## Mus musculus Dzip3, E3 ubiquitin-protein ligase DZIP3

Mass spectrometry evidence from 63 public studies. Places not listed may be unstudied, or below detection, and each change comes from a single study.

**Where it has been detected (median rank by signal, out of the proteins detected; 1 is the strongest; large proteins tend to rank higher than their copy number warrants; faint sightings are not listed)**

primary neurons | no. 710 of 9200 (1 study)
MH22a cells | no. 1300 of 6300 (1 study)
embryo head | no. 2100 of 7400 (1 study)
cortical neurons (Mus musculus with West Nile virus) | no. 2000 of 4800 (1 study)
kidney glomerulus | no. 3100 of 8800 (1 study)
retinal progenitor cells | no. 2300 of 4700 (1 study)
cerebral cortex | no. 3000 of 7600 (2 studies, 2700 to 3300)
cortical neurons | no. 2800 of 6000 (5 studies, 1800 to 3700)
neocortex | no. 2900 of 5100 (1 study)
thalamus | no. 3800 of 8800 (1 study)
hippocampus | no. 3300 of 6500 (5 studies, 2700 to 4800)
spinal cord neural stem cells | no. 3000 of 5400 (1 study)
striatum | no. 3700 of 7700 (2 studies, 3500 to 4000)
embryonic fibroblasts | no. 3500 of 6800 (5 studies, 660 to 4600)
forebrain excitatory neurons | no. 3100 of 4700 (1 study)
somites | no. 3900 of 7500 (1 study)
brain | no. 4100 of 7600 (7 studies, 3500 to 5400)
B16-F10 cells | no. 4100 of 7400 (1 study)
anterior presomitic mesoderm | no. 4100 of 7500 (1 study)
head | no. 3600 of 5800 (1 study)
embryonic stem cells | no. 4100 of 7200 (2 studies, 3800 to 4300)
posterior presomitic mesoderm | no. 4100 of 7400 (1 study)
cortical astrocytes | no. 3900 of 6500 (1 study)
NSC-34 cells | no. 3800 of 6300 (1 study)
spermatogonia | no. 4200 of 7300 (1 study)
ML-1 cells | no. 4200 of 7100 (1 study)
B cells | no. 4300 of 7500 (1 study)
Ba/F3 cells | no. 3800 of 5700 (1 study)
hippocampal neurons | no. 4300 of 7300 (2 studies, 4300 to 4400)
retina | no. 4500 of 7300 (1 study)
prefrontal cortex | no. 4200 of 6200 (1 study)
tenocytes | no. 4300 of 6200 (1 study)
blood progenitor cells | no. 5000 of 8300 (1 study)
MIN6 cells | no. 5200 of 8300 (1 study)
spinal cord stem cell cultures | no. 5200 of 7700 (1 study)

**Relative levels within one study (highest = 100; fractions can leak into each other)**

fractions of neural stem cells: cytosol 100, whole 82, nucleus 41

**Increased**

activated vs naive [primary B cells from mouse lymph nodes]: quantified only in Activated control (n=3)
FOXK1 overexpression vs empty vector, both activated with CD3/CD28 for 48 h [primary CD4+ T cells from mice transduced with a Foxk1 vector vs primary CD4+ T cells from mice transduced with an empty vector]: 1.6x (n=4)
CD3/CD28 activation for 48 h vs non-stimulated, empty vector [primary CD4+ T cells from mice transduced with an empty vector]: quantified only in Control 48 h (n=4)
mTOR inhibitor (48 h) vs untreated [mouse E14 embryonic stem cells]: 2.4x (n=3)
low arginine vs normal arginine medium, both with GCN2iB [mouse MBEC4 brain microvascular endothelial cells]: 1.5x (n=3)
tirapazamine-resistant subline (kept in 5 µM tirapazamine) vs parental line [mouse MH22a hepatoma cells]: 2x (n=3)
postnatal day 5 vs day 2 [oocytes isolated from mouse ovaries]: 2x (n=6)
zygotene vs leptotene spermatocytes [sorted male germ cells from mouse testis]: 5.6x (n=3)

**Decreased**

Myc knockout vs control [splenic follicular B cells from mice, sorted and activated in culture with anti-IgM and IL-4 for 24 h]: 2.8x (n=3)
rapamycin vs no rapamycin, both with anti-IgM + anti-CD40 + IL-4 [primary B cells from mouse lymph nodes, activated in culture]: quantified only in IgM+CD40+IL-4 (n=3)
Compound 27 Elovl1 inhibitor (5 days) vs vehicle [cytoplasmic fraction of bone marrow cells from INR leukemic mice co-cultured with bone marrow endothelial cells]: 1.5x (n=3)
4 weeks vs 1 week of age [brain of C57BL/6J mice]: 3x (n=9)
Elp3 knockout vs control, both DMSO [mouse EPP2 pancreatic cancer cells with doxycycline-induced Cas9]: 1.5x (n=5)
Elp3 knockout vs control, both with 50 nM rapamycin [mouse EPP2 pancreatic cancer cells with doxycycline-induced Cas9]: 1.5x (n=5)
32 °C vs 37 °C, both in 350 mOsm/l medium [quiescent primary lung fibroblasts from mice, grown to confluence in culture]: 1.8x (n=2)
4F mini-oocytes (day 21) vs in vivo fully grown oocytes [oocyte-like cells (mini-oocytes) induced in culture from mouse embryonic stem cells vs fully grown oocytes collected from ovaries of mice]: 1.6x (n=3)
postnatal day 15 vs day 10 [oocytes isolated from mouse ovaries]: 1.7x (n=6)
early pachytene vs zygotene spermatocytes [sorted male germ cells from mouse testis]: 1.6x (n=3)

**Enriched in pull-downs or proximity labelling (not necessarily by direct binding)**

BIN1 isoform 1-TurboID vs cytosolic TurboID proximity labeling [streptavidin pull-downs of TurboID-biotinylated proteins from mouse N2a neuroblastoma cells stably expressing TurboID, labelled with 50 µM biotin for 30 min]: 2.2x (n=3)

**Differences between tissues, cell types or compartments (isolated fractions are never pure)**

nucleus vs whole cell input [mouse neural stem cells]: 2x lower (n=4)
nucleus vs cytosol [mouse neural stem cells]: 2.4x lower (n=4)

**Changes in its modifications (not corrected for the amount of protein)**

S1105 phosphorylation (Q7TPV2): EPO vs untreated, wild-type JAK2 [mouse Ba/F3 pro-B cells expressing JAK2]: 1.6x higher (n=4)
S1105 phosphorylation (Q7TPV2): ruxolitinib and EPO vs EPO alone, wild-type JAK2 [mouse Ba/F3 pro-B cells expressing JAK2]: 2.5x lower (n=4)
S1105 phosphorylation (Q7TPV2): 450 mOsm/l medium vs 350 mOsm/l control, both at 37 °C [quiescent primary lung fibroblasts from mice, grown to confluence in culture]: 1.7x lower (n=2)